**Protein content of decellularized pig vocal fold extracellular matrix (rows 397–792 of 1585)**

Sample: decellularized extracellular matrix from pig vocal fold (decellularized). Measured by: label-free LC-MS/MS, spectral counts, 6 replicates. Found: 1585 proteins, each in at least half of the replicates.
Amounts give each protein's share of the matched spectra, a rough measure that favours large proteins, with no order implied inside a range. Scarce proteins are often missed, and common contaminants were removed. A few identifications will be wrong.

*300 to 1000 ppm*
  A0A480F0U2, RNA helicase
  A0A480IR85, Tubulin alpha chain
  A0A480J9N1, Myosin-11
  A0A480MWS9, Inter-alpha-trypsin inhibitor heavy chain H3
  A0A480PNJ5, Ubiquinone biosynthesis protein
  A0A480RHT1, Complement C3
  A0A480RME8, Collagen alpha-1(XV) chain
  A0A480VQB5, O-acetyl-ADP-ribose deacetylase MACROD1 isoform X1
  A0A480YZG3, Dynamin-1-like protein
  A0A4X1TNJ3, Parvin alpha
  A0A4X1UPM3, 26S proteasome non-ATPase regulatory subunit 2
  A0A4X1V3L5, Nuclear mitotic apparatus protein 1 N-terminal hook domain-containing protein
  A0A8D0NJR2, DUF3456 domain-containing protein
  A0A8D0Q6H0, Programmed cell death 6-interacting protein
  A0A8D0T025, UBC core domain-containing protein
  A0A8D0XYC4, Large ribosomal subunit protein uL13
  A0A8D0Z0K9, NADH dehydrogenase [ubiquinone] 1 alpha subcomplex subunit 6
  A0A8D1BL87, Actin related protein 3
  A0A8D1DK60, Transmembrane p24 trafficking protein 4
  A0A8D1K9Y2, Major vault protein
  A0A8D1KM43, small monomeric GTPase
  A0A8D1LCC4, Cullin-associated NEDD8-dissociated protein 2 isoform 1
  A0A8D1N9D4, Alpha-1-B glycoprotein
  A0A8D1NFF7, non-specific serine/threonine protein kinase
  A0A8D1SI14, von Willebrand factor A domain-containing protein 1
  A0A8D1SK29, Elongation factor 1-delta
  A0A8D1XVV4, CLIC N-terminal domain-containing protein
  A0A8D2C9W7, Multifunctional fusion protein
  ACAA2, Acetyl-CoA acyltransferase 2 [A0A8D0NUH5]
  ACAT1, Acetyl-CoA acetyltransferase, mitochondrial [A0A4X1UYA3]
  ACTR1A, Alpha-centractin [F2Z5G5]
  ALDH1A1, Aldehyde dehydrogenase 1A1 [I3LRS5]
  ANKRD16, Rab GDP dissociation inhibitor [A0A8D0R752]
  ANXA7, Annexin [A0A8D1H0T0]
  ANXA8, Annexin [A0A8D1VJG8]
  APOH, Beta-2-glycoprotein 1 [A0A286ZFW3]
  ARHGAP1, Rho GTPase activating protein 1 [A0A287AZG0]
  ARHGDIA, Rho GDP-dissociation inhibitor 1 [A0A8D1SFL6]
  ASAH1, ceramidase [F1SES5]
  ATP5ME, ATP synthase F(0) complex subunit e, mitochondrial [Q9MYT8]
  BSG, Basigin [A0A8D0QPS6]
  CA3, Carbonic anhydrase 3 [Q5S1S4]
  Capn2, Calpain-2 catalytic subunit [A6YNL5]
  CAPNS1, Calpain small subunit 1 [P04574]
  CCT2, T-complex protein 1 subunit beta [A0A8D1SFY2]
  CFL2, Cofilin-2 [Q5G6V9]
  CKB, Creatine kinase B-type [Q29594]
  CNDP2, Cytosolic non-specific dipeptidase [F1SNL7]
  CNPY2, Canopy FGF signaling regulator 2 [A0A8D1D8B1]
  COL4A2, Collagen type IV alpha 2 chain [A0A8D1VPA3]
  COQ8A, Atypical kinase COQ8A, mitochondrial [A0A5G2R212]
  COX7A1, Cytochrome c oxidase subunit 7A1, mitochondrial [Q8SPJ9]
  CSE1L, Exportin-2 [I3L918]
  CYB5A, Cytochrome b5 [P00172]
  DAD1, Dolichyl-diphosphooligosaccharide--protein glycosyltransferase subunit DAD1 [Q29036]
  DCTN2, Dynactin subunit 2 [A0A5G2QD80]
  DDX39B, Spliceosome RNA helicase DDX39B [Q29024]
  DMD, Dystrophin [Q5GN48]
  DNM2, Dynamin-2 [A0A8D0TH35]
  DPYSL3, Dihydropyrimidinase like 3 [F1RLZ7]
  EEF1B, Elongation factor 1-beta [P29412]
  EFEMP1, EGF-containing fibulin-like extracellular matrix protein 1 [A0A4X1WBU1]
  EIF4H, Eukaryotic translation initiation factor 4H [A0A4X1UV29]
  ERP29, Endoplasmic reticulum resident protein 29 [F1RJM2]
  ETFB, Electron transfer flavoprotein subunit beta [Q6UAQ8]
  GSTP1, Glutathione S-transferase P [P80031]
  GSTZ1, maleylacetoacetate isomerase [A0A8D1MYG3]
  HNRNPA1, Heteroous nuclear ribonucleoprotein A1 [A0A8D1QRD4]
  HNRNPA3, Heterogeneous nuclear ribonucleoprotein A3 [A0A4X1UJV5]
  HNRNPC, Heteroous nuclear ribonucleoprotein C [A0A4X1UYH7]
  HNRNPH3, Heteroous nuclear ribonucleoprotein H3 [A0A8D0TT39]
  HNRNPR, Heteroous nuclear ribonucleoprotein R [A0A8D1CB31]
  HNRNPU, Heteroous nuclear ribonucleoprotein U [A0A286ZJR3]
  HSPE1, 10 kDa heat shock protein, mitochondrial [A0A8D1F5H5]
  IGHG, IgG heavy chain [L8B0W4]
  ILF2, Interleukin enhancer-binding factor 2 [A0A8D1CDY2]
  KPNA4, Importin subunit alpha [A0A8D1A1G7]
  LAMA5, Laminin subunit alpha-5 [A0A8W4FFH5]
  LCP1, Lymphocyte cytosolic protein 1 [A0A4X1SET8]
  LMCD1, LIM and cysteine-rich domains protein 1 [Q5PXT2]
  LMNB1, Lamin-B1 [A0A4X1UHX7]
  LMNB2, Lamin-B2 [A0A8D1QX24]
  MDH1, Malate dehydrogenase, cytoplasmic [P11708]
  MOGS, Mannosyl-oligosaccharide glucosidase [K7N7E7]
  MYBBP1A, MYB binding protein 1a [A0A286ZYY8]
  MYL12A, Myosin light chain 12A [F2Z5V6]
  NAPRT1, Nicotinate phosphoribosyltransferase [M3TYR7]
  NDUFS8, NADH dehydrogenase [ubiquinone] iron-sulfur protein 8, mitochondrial [A0A4X1SVK9]
  OLA1, Obg-like ATPase 1 [A0A8D1BHG0]
  PARK7, Parkinson disease protein 7 homolog [Q0R678]
  PDHX, Dihydrolipoamide acetyltransferase component of pyruvate dehydrogenase complex [A0A5G2QSG9]
  PDLIM3, PDZ and LIM domain protein 3 [Q6QGC0]
  PGAM1, Phosphoglycerate mutase [A0A8D0Z3F2]
  PPP1CA, Serine/threonine-protein phosphatase [A0A8D0Q942]
  PRDX2, Peroxiredoxin-2 [P52552]
  PRDX4, thioredoxin-dependent peroxiredoxin [A0A8D0P641]
  PRR13, Poly(rC) binding protein 2 [A0A8D1GAZ8]
  PRXL2A, Peroxiredoxin-like 2A [A0A4X1SGY1]
  PSMC3, 26S proteasome regulatory subunit 6A [A0A8D1K0X0]
  PSMD5, 26S proteasome non-ATPase regulatory subunit 5 [A0A4X1UT36]
  RAB11B, small monomeric GTPase [A0A4X1VNZ3]
  RAP1B, small monomeric GTPase [A0A4X1W3V4]
  RCN2, Reticulocalbin-2 [A0A4X1TWE4]
  RHOC, Ras homolog family member C [A0A8W4FKM4]
  RPL13, 60S ribosomal protein L13 [A0A4X1TBV3]
  RPL14, Large ribosomal subunit protein eL14 [A1XQU3]
  RPL3, Large ribosomal subunit protein uL3 [Q29293]
  RPL9, Large ribosomal subunit protein uL6 [I3LP78]
  RPLP0, Large ribosomal subunit protein uL10 [Q29214]
  RPS10, Small ribosomal subunit protein eS10 [F1RZ28]
  RPS17, Small ribosomal subunit protein eS17 [Q6QAP7]
  RPS3A, Small ribosomal subunit protein eS1 [A0A8D0HTJ0]
  RYR1, Ryanodine receptor 1 [P16960]
  S100A14, Protein S100-A14 [F1SFV3]
  S100A8, Protein S100 [C3S7K5]
  SAR1A, Small COPII coat GTPase SAR1A [Q52NJ3]
  SERPINF1, Serpin family F member 1 [A0A8D1I736]
  SLC12A2, Solute carrier family 12 member 2 [A0A8D1UYF1]
  SND1, Staphylococcal nuclease domain-containing protein [A0A8D1MXM2]
  SQOR, Sulfide:quinone oxidoreductase, mitochondrial [F1SN58]
  STOML2, Stomatin-like protein 2, mitochondrial [A0A8D1LTP0]
  SYNCRIP, Synaptotagmin binding cytoplasmic RNA interacting protein [A0A8D1EBC8]
  THY1, Thy-1 membrane glycoprotein [A0A287B2P9]
  TKT, Transketolase [A0A8D2BKD7]
  TMED10, GOLD domain-containing protein [A0A8D1SZQ8]
  TMOD4, Tropomodulin 4 [A0A286ZL64]
  TNNC2, Troponin C, skeletal muscle [P02587]
  USP5, Ubiquitin carboxyl-terminal hydrolase 5 [A0A5G2QPU0]
  UTRN, Utrophin [A0A8D1XSD2]
  VARS1, Valine--tRNA ligase [A0A8D1S9H3]
  VCAN, Versican core protein [A0A8D1BJ16]

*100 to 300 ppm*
  A0A480EZI2, Target of Myb protein 1 isoform 1
  A0A480F2X2, Actin-related protein 2/3 complex subunit 3
  A0A480ITG5, Lysosome membrane protein 2
  A0A480IUJ2, Sidoreflexin
  A0A480J3H0, Translocon-associated protein subunit alpha
  A0A480LDN1, Macrophage-capping protein
  A0A480M5F4, Cathepsin D
  A0A480QKT7, Aldo-keto reductase family 1 member C3 isoform 1
  A0A480TM87, Arginine--tRNA ligase, cytoplasmic
  A0A480VVV0, Complement C4-A isoform 1 preproprotein
  A0A480YBM4, Amine oxidase
  A0A480YNR0, Ornithine aminotransferase
  A0A481AD81, A-kinase anchor protein SPHKAP isoform X1
  A0A481D198, NADH dehydrogenase [ubiquinone] 1 alpha subcomplex subunit 12
  A0A481D4T2, Guanine nucleotide-binding protein G(I)/G(S)/G(T) subunit beta-2
  A0A481D9V4, Superoxide dismutase
  A0A4X1SFP7, NADH dehydrogenase [ubiquinone] 1 alpha subcomplex subunit 2
  A0A4X1SKL2, Ig-like domain-containing protein
  A0A4X1SN08, Large ribosomal subunit protein uL15
  A0A4X1THV0, Laminin subunit beta-3
  A0A4X1UFJ9, Glycerol-3-phosphate dehydrogenase
  A0A4X1V830, Glutaredoxin-3
  A0A4X1W695, Protein-arginine deiminase
  A0A8D0HK48, Sorcin
  A0A8D0IZH2, Nucleophosmin
  A0A8D0MKV5, Calcium-activated chloride channel regulator 1
  A0A8D0MTK6, Niban 1/2/3 domain-containing protein
  A0A8D0NX06, RuvB-like helicase
  A0A8D0QQG4, Calsequestrin
  A0A8D0TWB7, Tropomodulin 3
  A0A8D0VHQ3, Cleavage and polyadenylation specificity factor subunit 5
  A0A8D0W656, Myozenin 3
  A0A8D0WC53, Thioredoxin-like protein 1
  A0A8D0XIB9, Receptor expression-enhancing protein
  A0A8D0ZSF0, Ferritin
  A0A8D1B0Z8, Complement factor B
  A0A8D1BH19, COP9 signalosome subunit 3
  A0A8D1CVP7, Leucine-rich repeat-containing protein 59
  A0A8D1D011, Protein PRRC1
  A0A8D1EPS0, Alpha-2-HS-glycoprotein
  A0A8D1FB89, Reticulon
  A0A8D1FMI4, 40S ribosomal protein S25
  A0A8D1G670, Ig-like domain-containing protein
  A0A8D1HBS5, Lactotransferrin
  A0A8D1I9E8, Carnitine O-palmitoyltransferase 2, mitochondrial
  A0A8D1J476, MICOS complex subunit MIC13
  A0A8D1KL54, Milk fat globule EGF and factor V/VIII domain containing
  A0A8D1LYI4, Carnitine O-acetyltransferase
  A0A8D1MZ28, Inter-alpha-trypsin inhibitor heavy chain 4
  A0A8D1PQA9, Scavenger receptor cysteine-rich domain-containing protein DMBT1
  A0A8D1RZC8, DnaJ homolog subfamily A member 3, mitochondrial
  A0A8D1T202, NADH dehydrogenase [ubiquinone] 1 beta subcomplex subunit 9
  A0A8D1ULK3, ATP synthase F(1) complex subunit delta, mitochondrial
  A0A8D1WH64, Podocan
  A0A8D1WKB8, Protein phosphatase 1 regulatory subunit 7
  A0A8D1YDW6, Myosin light chain kinase, smooth muscle
  A0A8D2C8M4, Calcium voltage-gated channel auxiliary subunit alpha2delta 1
  A2M, Alpha-2-macroglobulin [A0A8D1JCS4]
  AARS1, Alanine--tRNA ligase [A0A8D1HIZ9]
  ACADL, Long-chain specific acyl-CoA dehydrogenase, mitochondrial [P79274]
  ACADM, Medium-chain specific acyl-CoA dehydrogenase, mitochondrial [P41367]
  ACADSB, Short/branched chain specific acyl-CoA dehydrogenase, mitochondrial [A0A4X1SF08]
  ACSL1, Long-chain-fatty-acid--CoA ligase [A0A8D1X653]
  ACY1, Aminoacylase-1 [P37111]
  AIFM1, Apoptosis-inducing factor 1, mitochondrial [A0A5G2QQE8]
  AIMP1, Aminoacyl tRNA synthetase complex interacting multifunctional protein 1 [A0A8D0S2R8]
  AK3, GTP:AMP phosphotransferase AK3, mitochondrial [A0A8D1W4U1]
  ALDOC, Fructose-bisphosphate aldolase [A0A4X1TPV9]
  AP1G1, AP-1 complex subunit gamma [A0A4X1SLQ9]
  AP2A1, AP-2 complex subunit alpha [A0A4X1VX70]
  APEX1, DNA-(apurinic or apyrimidinic site) endonuclease [A0A8D0T387]
  ARCN1, Coatomer subunit delta [A0A287AL76]
  ARF6, ADP-ribosylation factor 6 [Q007T5]
  ARMC10, Armadillo repeat containing 10 [A0A4X1VD05]
  ASPH, Aspartyl/asparaginyl beta-hydroxylase [A0A8D0UPP9]
  ATP5MK, ATP synthase membrane subunit k [A0A4X1TN07]
  BZW1, Basic leucine zipper and W2 domains 1 [A0A8D1D6Y3]
  C1QBP, Complement component 1 Q subcomponent-binding protein, mitochondrial [A0A0D5BWD2]
  CALM1, Calmodulin 3 [A0A4X1W1P6]
  CALU, Calumenin [A0A8D1ZIL3]
  CAMK2D, Calcium/calmodulin-dependent protein kinase type II subunit delta [Q95266]
  CAPN1, Calpain-1 catalytic subunit [P35750]
  CAPZA2, F-actin-capping protein subunit alpha-2 [Q29221]
  CAVIN2, Caveolae associated protein 2 [A0A4X1SGA2]
  CAVIN4, Muscle-restricted coiled-coil protein [A0A4X1VEW6]
  CCT4, T-complex protein 1 subunit delta [A0A8D0KG77]
  CD47, Leukocyte surface antigen CD47 [Q9GKE8]
  CDH13, Cadherin-13 [A0A8D0JU15]
  CFD, Complement factor D [P51779]
  CHCHD3, Coiled-coil-helix-coiled-coil-helix domain containing 3 [A0A8D2BG32]
  CILP2, Cartilage intermediate layer protein 2 [A0A8D2BM31]
  CNN2, Calponin-2 [Q08094]
  COL5A2, Collagen type V alpha 2 chain [A0A8D0XNT6]
  COMTD1, Catechol O-methyltransferase domain-containing protein 1 [A0A287A5M5]
  COPB2, Coatomer subunit beta' [A0A8D1C0Z3]
  COPE, Coatomer subunit epsilon [A0A8D1IM92]
  COPS4, COP9 signalosome complex subunit 4 [A7Y521]
  COPS7A, COP9 signalosome subunit 7A [A0A5G2QKU4]
  COX6B, Cytochrome c oxidase subunit 6B1 [A0A4X1TKD2]
  COX6C, Cytochrome c oxidase subunit 6C [A1XQT2]
  CRABP1, Cellular retinoic acid binding protein 1 [A0A4X1USY8]
  CTNNB1, Catenin beta 1 [F6QAP1]
  CTNND1, Catenin delta 1 [A0A5G2QJC4]
  CYB5R1, cytochrome-b5 reductase [A0A286ZXF1]
  CYCS, Cytochrome c [P62895]
  DDX1, ATP-dependent RNA helicase [A0A8W4FQC1]
  DECR1, 2,4-dienoyl-CoA reductase [(3E)-enoyl-CoA-producing], mitochondrial [A0A4X1UDE2]
  DLD, Dihydrolipoyl dehydrogenase, mitochondrial [P09623]
  DNAJB11, DnaJ homolog subfamily B member 11 [F1SFJ8]
  EHD1, EH domain-containing protein 1 [A0A4X1V6R3]
  EIF3A, Eukaryotic translation initiation factor 3 subunit A [A0A4X1SXH6]
  ELAVL1, ELAV-like protein [A0A8D1MVT4]
  EMILIN3, Elastin microfibril interfacer 3 [A0A8D1Y0B6]
  EPRS1, Bifunctional glutamate/proline--tRNA ligase [A0A8D1MZQ5]
  ERGIC1, Endoplasmic reticulum-Golgi intermediate compartment protein [A0A8D0WMS2]
  F1RGI2, Platelet-activating factor acetylhydrolase IB subunit alpha1
  FARSA, Phenylalanine--tRNA ligase alpha subunit [A0A8D1XVD5]
  FIS1, Mitochondrial fission 1 protein [A0A8D0TVU7]
  FNTA, Protein farnesyltransferase/geranylgeranyltransferase type-1 subunit alpha [A0A4X1UDX6]
  GALE, UDP-glucose 4-epimerase [A0A8D0R6C2]
  GCN1, Stalled ribosome sensor GCN1 [A0A287B2G4]
  GET3, Guided entry of tail-anchored proteins factor 3, ATPase [A0A8D1Y217]
  GLUD1, Glutamate dehydrogenase 1, mitochondrial [P42174]
  GMDS, GDP-mannose 4,6 dehydratase [A0A4X1SRH9]
  GNAI2, Guanine nucleotide-binding protein G(i) subunit alpha-2 [Q06AS6]
  GNAQ, Guanine nucleotide-binding protein G(q) subunit alpha [Q2PKF4]
  GOT1, Aspartate aminotransferase, cytoplasmic [P00503]
  GPD2, Glycerol-3-phosphate dehydrogenase [A0A286ZKW5]
  GPNMB, Transmembrane glycoprotein NMB [A0A4X1T3F0]
  GPX3, glutathione peroxidase [A0A287AIJ3]
  GRB2, Growth factor receptor-bound protein 2 [A0A8D1NZZ8]
  GulDH, L-gulonate 3-dehydrogenase [D6BV38]
  GYS1, Glycogen [starch] synthase [A0A8D0ZQJ4]
  H2BC20, Histone H2B [A0A8D0T8W6]
  HINT2, Histidine triad nucleotide binding protein 2 [A0A4X1VTQ0]
  HNRNPD, Heterogeneous nuclear ribonucleoprotein D0 [A0A8D1DH00]
  HNRNPH1, Heteroous nuclear ribonucleoprotein H1 [A0A8D0W238]
  HNRNPL, Heteroous nuclear ribonucleoprotein L [A0A4X1T2K0]
  HP1BP3, Heterochromatin protein 1-binding protein 3 [A0A8D1JHF8]
  HSP90AB1, Heat shock protein 90 alpha family class B member 1 [A0A4X1V548]
  HSPD1, 60 kDa heat shock protein, mitochondrial [A0A8W4FMW6]
  IGHG6-2, IgG heavy chian constant region [K7ZMG0]
  ILF3, Interleukin enhancer binding factor 3 [A0A8D1N1Q8]
  IPO5, Importin 5 [A0A5G2RIC0]
  ISOC2, Isochorismatase domain containing 2 [A0A5G2QW66]
  IST1, IST1 homolog [A0A4X1SM24]
  KIF5B, Kinesin-like protein [A0A8D1A471]
  LAMA1, Basement membrane-specific heparan sulfate proteoglycan core protein [A0A8D0NM36]
  LAMC2, Laminin subunit gamma-2 [A0A4X1TYB6]
  LDHD, Probable D-lactate dehydrogenase, mitochondrial [A0A8D0QN81]
  LGALS3, Galectin [A0A8D1MK58]
  LMAN2, Lectin, mannose binding 2 [A0A4X1SEW5]
  LOC100510917, glutathione transferase [A0A8D1F3G5]
  LOC100737483, IF rod domain-containing protein [A0A8W4FM80]
  LOC110255185, C-type lectin domain-containing protein [I3LEF9]
  LONP1, Lon protease homolog, mitochondrial [A0A8D1J7Z7]
  MAOB, Amine oxidase [flavin-containing] B [Q6PLK3]
  MPZ, Myelin protein P0 [A0A8W4FDQ1]
  MT-ATP8, ATP synthase F(0) complex subunit 8 [Q35914]
  MTX2, Metaxin-2 [Q2L969]
  MYH14, Myosin heavy chain 14 [A0A8D1YSS1]
  MYOF, Myoferlin [A0A8D1DCJ4]
  NANS, N-acetylneuraminate-9-phosphate synthase [A0A4X1U234]
  NAP1L1, Nucleosome assembly protein 1 like 1 [F1SGD7]
  NAP1L4, Nucleosome assembly protein 1 like 4 [A0A5G2QGC0]
  NAXD, ATP-dependent (S)-NAD(P)H-hydrate dehydratase [A0A5G2QRH4]
  NDUFA13, NADH dehydrogenase [ubiquinone] 1 alpha subcomplex subunit 13 [A0A8D0K655]
  NDUFA4, Cytochrome c oxidase subunit NDUFA4 [A1XQS3]
  NDUFA8, NADH dehydrogenase [ubiquinone] 1 alpha subcomplex subunit 8 [F1SLR1]
  NDUFB11, NADH dehydrogenase [ubiquinone] 1 beta subcomplex subunit 11, mitochondrial [A0A8D0MYP2]
  NDUFB5, NADH dehydrogenase [ubiquinone] 1 beta subcomplex subunit 5, mitochondrial [A0A8D0U647]
  NDUFB7, NADH dehydrogenase [ubiquinone] 1 beta subcomplex subunit 7 [F1SCH1]
  NDUFB8, NADH dehydrogenase [ubiquinone] 1 beta subcomplex subunit 8, mitochondrial [B8Y651]
  NDUFS5, NADH dehydrogenase [ubiquinone] iron-sulfur protein 5 [A0A4X1VX77]
  NDUFS7, NADH:ubiquinone oxidoreductase core subunit S7 [A0A8D1ELJ5]
  NIBAN2, Niban apoptosis regulator 2 [A0A8D0ZGE1]
  NIPSNAP2, Nipsnap homolog 2 [A0A8D0UQL2]
  NT5E, 5'-nucleotidase [A0A8D0X3A8]
  NUCB2, EF-hand domain-containing protein [F1S9A4]
  OSTF1, Osteoclast-stimulating factor 1 [Q8MJ49]
  OXCT1, Succinyl-CoA:3-ketoacid coenzyme A transferase 1, mitochondrial [Q29551]
  PARVB, Sorting and assembly machinery component 50 homolog [A0A8D0P6G2]
  PBXIP1, PBX homeobox interacting protein 1 [A0A8D1LQX8]
  PCCB, Propionyl-CoA carboxylase beta chain, mitochondrial [P79384]
  PDCD4, Programmed cell death protein 4 [A0A8D1AM09]
  PDCD6, Programmed cell death protein 6 [A0A8D1IS48]
  PDLIM7, PDZ and LIM domain protein 7 [A0A4X1SDF2]
  PDXDC1, Pyridoxal-dependent decarboxylase domain-containing protein 1 [A0A287ARZ5]
  PEBP1, Phosphatidylethanolamine-binding protein 1 [A0A8D1IYQ4]
  PGM5, Phosphoglucomutase 5 [A0A4X1W5I4]
  PGRMC1, Membrane-associated progesterone receptor component 1 [Q95250]
  PHPT1, 14 kDa phosphohistidine phosphatase [P59083]
  PPA1, inorganic diphosphatase [A0A8D0Y4W2]
  PPL, Periplakin [F1RK90]
  PRKAR1A, cAMP-dependent protein kinase type I-alpha regulatory subunit [P07802]
  PSMC5, 26S proteasome regulatory subunit 8 [P62197]
  PSMC6, Proteasome 26S subunit, ATPase 6 [A0A4X1WD64]
  PSMD11, 26S proteasome non-ATPase regulatory subunit 11 [F1RKW8]
  PSME2, Proteasome activator complex subunit 2 [Q863Z0]
  PSPC1, Paraspeckle component 1 [A0A286ZKW2]
  PURA, Purine rich element binding protein A [A0A5G2RGK0]
  RAN, GTP-binding nuclear protein Ran [A0A8D0UQQ6]
  RCN1, Reticulocalbin-1 [A0A4X1SU18]
  RPL10, Large ribosomal subunit protein uL16 [Q29195]
  RPL10A, Large ribosomal subunit protein uL1 [P53027]
  RPL12, Large ribosomal subunit protein uL11 [A0A5G2QR46]
  RPL15, Large ribosomal subunit protein eL15 [P79324]
  RPL17, Large ribosomal subunit protein uL22 [A0A8D1WL65]
  RPL19, Ribosomal protein L19 [A0A8W4FIL7]
  RPL24, Large ribosomal subunit protein eL24 [A0A8D0S4C8]
  RPL28, Large ribosomal subunit protein eL28 [A0A8D1T3W5]
  RPS11, Small ribosomal subunit protein uS17 [A0A8D0LHS2]
  RPS20, Small ribosomal subunit protein uS10 [A1XQU9]
  RPS24, 40S ribosomal protein S24 [A0A8D1C2B5]
  RPS26, Small ribosomal subunit protein eS26 [P49171]
  RPS6, 40S ribosomal protein S6 [A0A8D1U697]
  RPS7, 40S ribosomal protein S7 [A0A287A9Y6]
  RSU1, Ras suppressor protein 1 [A0A8D1JFS6]
  RTCB, RNA-splicing ligase RtcB homolog [Q19PY3]
  RTN4, Reticulon [A0A8D1HI36]
  S100A1, Protein S100-A1 [A0A4X1W2E9]
  S100A11, Protein S100-A11 [P31950]
  S100A12, Protein S100-A12 [P80310]
  SAR1B, Small COPII coat GTPase SAR1B [Q5PYH3]
  SCCPDH, Saccharopine dehydrogenase-like oxidoreductase [A0A8D0RJR4]
  SEC11C, Signal peptidase complex catalytic subunit SEC11 [A0A4X1TPZ8]
  SEC23A, Protein transport protein SEC23 [A0A4X1TF27]
  SEC23B, Protein transport protein SEC23 [F1SBH2]
  SEC31A, Protein transport protein Sec31A [A0A4X1TIM3]
  SELENBP1, Methanethiol oxidase [A0A8D1AVP5]
  SEPTIN7, Septin [F1SIK9]
  SH3BGR, SH3 domain binding glutamate rich protein [A0A8D0N312]
  SLA-DQA, MHC class II antigen alpha chain [A7ISN2]
  SLA-DRA, MHC class II DR-alpha [A0A8D0W4U7]
  SLA-DRB1, MHC class II histocompatibility antigen SLA-DRB1 [A0A287BF11]
  SLC25A3, Solute carrier family 25 member 3 [A0A287BGP7]
  SMPDL3B, Acid sphingomyelinase-like phosphodiesterase [F1STN0]
  SNX3, Sorting nexin-3 [A0A4X1VF05]
  SRP68, Signal recognition particle subunit SRP68 [F1RW08]
  SSR4, Translocon-associated protein subunit delta [A0A8D1G4K6]
  STARD10, START domain-containing protein 10 [A0A287A5S1]
  STOM, Stomatin [A0A4X1UP22]
  SUCLA2, Succinate--CoA ligase [ADP-forming] subunit beta, mitochondrial [O97580]
  TACSTD1, Epithelial cell adhesion molecule [Q75QW1]
  TALDO1, Transaldolase [Q29593]
  TAPBP, Tapasin [A0A8D1NLX3]
  TMEM109, Transmembrane protein 109 [A0A8D1B3A9]
  TMEM43, Transmembrane protein 43 [A0A481D3P3]
  TNNI1, Troponin I, cardiac muscle [A0A8D0PVN4]
  TNNI2, Troponin I, cardiac muscle [A0A8D1U2J7]
  TOMM70, Mitochondrial import receptor subunit TOM70 [A0A4X1UUK9]
  TXN, Thioredoxin [P82460]
  U2AF1, Splicing factor U2AF 35 kDa subunit [Q29350]
  UBE2D3, Ubiquitin conjugating enzyme E2 D3 [A0A8W4FIW2]
  UQCR10, Complex III subunit 9 [A0A8D1J3N6]
  UQCRB, Cytochrome b-c1 complex subunit 7 [A0A4X1U2M7]
  UQCRH, Ubiquinol-cytochrome c reductase hinge protein [A0A4X1WAN4]
  UQCRQ, Cytochrome b-c1 complex subunit 8 [A0A8D0SHY6]
  USO1, General vesicular transport factor p115 [A0A8D0NNN1]
  VAPA, Vesicle-associated membrane protein-associated protein A [A0A5G2RB73]
  VPS35, Vacuolar protein sorting-associated protein 35 [A0A8D1HC56]
  VWF, von Willebrand factor [Q28833]
  WDR1, WD repeat-containing protein 1 [A0A4X1SGI0]
  XPO1, Exportin-1 [A0A4X1W5Y2]
  YWHAH, Tyrosine 3-monooxygenase/tryptophan 5-monooxygenase activation protein eta [A0A8D1Q6E6]